Entpd3 Ectonucleoside triphosphate diphosphohydrolase 3 in Mus musculus

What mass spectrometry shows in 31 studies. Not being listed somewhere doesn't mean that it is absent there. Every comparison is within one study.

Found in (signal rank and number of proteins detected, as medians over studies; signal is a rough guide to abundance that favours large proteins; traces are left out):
• MIN6 cells | #1000 of 8300 (1 study)
• pancreatic islets | #960 of 5700 (4 studies, 800 to 1400)
• hypothalamus | #3100 of 7100 (3 studies, 2300 to 4600)
• striatum | #3200 of 6700 (2 studies, 2900 to 3500)
• cortex | #3300 of 6700 (1 study)
• NSC-34 cells | #3300 of 6300 (1 study)
• thalamus | #4300 of 8800 (1 study)
• primary neurons | #4500 of 9200 (1 study)
• cerebral cortex | #4200 of 7900 (2 studies, 3600 to 4800)
• small cell lung cancer cells | #3600 of 5700 (1 study)
• prefrontal cortex | #3800 of 6200 (1 study)
• brain | #4400 of 7600 (7 studies, 3600 to 5600)

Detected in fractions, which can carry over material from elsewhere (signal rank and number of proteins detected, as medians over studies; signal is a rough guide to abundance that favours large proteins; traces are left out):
• MC3T3-E1 cells, matrix vesicles | #250 of 1600 (1 study)

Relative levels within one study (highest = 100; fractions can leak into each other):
• fractions of 4T1 cells: motile vesicles 100, large extracellular vesicles 30, 2800 g pellet 28, small extracellular vesicles 14, down to blebbisomes 12

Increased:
• IL-4 vs untreated — cultured primary mouse mast cells — 3.1x (n=4)
• IgE and IL-4 vs untreated — cultured primary mouse mast cells — 4.1x (n=4)
• IL-4 and IL-33 vs untreated — cultured primary mouse mast cells — 2.6x (n=4)
• IgE, IL-4 and IL-33 vs untreated — cultured primary mouse mast cells — 2.3x (n=4)

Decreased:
• 450 mOsm/l medium vs 350 mOsm/l control, both at 37 °C — quiescent primary lung fibroblasts from mice, grown to confluence in culture — 1.3x (n=2)
• day 21 vs day 7 of osteogenic differentiation — matrix vesicles isolated from extracellular matrix of MC3T3-E1 mouse osteoblast cultures — 1.6x (n=3)
• beta-cell Vps41 knockout vs floxed control — pancreatic islets of female mice — 2.3x (n=3)
• spared nerve injury vs sham surgery, 14 days after — sciatic nerve of 4-week-old female mice — 1.9x (n=5)
• spared nerve injury vs sham surgery, 14 days after — sciatic nerve of 4-week-old male mice — 2.1x (n=6)

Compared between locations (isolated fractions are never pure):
• MoVes vs small EVs — extracellular vesicles from mouse 4T1 breast cancer cells — 7.9x higher (n=3)
• MoVes vs large EVs — extracellular vesicles from mouse 4T1 breast cancer cells — 2.9x higher (n=3)
• cranial vs spinal motor neurons, both untreated at 0 h — Mus musculus — 4.3x higher (n=2)